## Sodium- and chloride-dependent creatine transporter 1 (Slc6a8) in Rattus norvegicus

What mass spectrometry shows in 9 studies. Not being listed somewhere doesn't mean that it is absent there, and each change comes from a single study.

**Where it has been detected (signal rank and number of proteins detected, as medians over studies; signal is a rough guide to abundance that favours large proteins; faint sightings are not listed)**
- urine  #620 of 1900 (1 study)
- kidney  #1400 of 5100 (5 studies, 1200 to 2700)
- kidney tubules  #1800 of 5900 (1 study)
- glomerulus  #2800 of 6200 (1 study)
- INS-1E cells  #4600 of 10000 (1 study)

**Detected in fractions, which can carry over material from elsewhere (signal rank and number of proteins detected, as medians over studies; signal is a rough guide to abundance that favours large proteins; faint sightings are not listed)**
- cortical neurons, cell surface  #68 of 830 (1 study)
- INS-1E cells, membranes  #2800 of 9300 (1 study)

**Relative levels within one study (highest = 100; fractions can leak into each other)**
- fractions of INS-1E cells: membranes 100, nucleus 49, whole 43, cytoplasm 4

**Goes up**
- 7-day myotubes vs undifferentiated myoblasts — membrane-enriched fraction of rat L6 myoblast cell line differentiated into myotubes — 1.7x (n=3)

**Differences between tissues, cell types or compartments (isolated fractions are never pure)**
- cytoplasm vs total lysate — Rattus norvegicus INS-1E cells — 17x lower (n=3)
- membrane fraction vs total lysate — Rattus norvegicus INS-1E cells — 1.8x higher (n=3)
- lung vs kidney — Rattus norvegicus — quantified only in kidney (n=4)
- testis vs kidney — Rattus norvegicus — quantified only in kidney (n=4)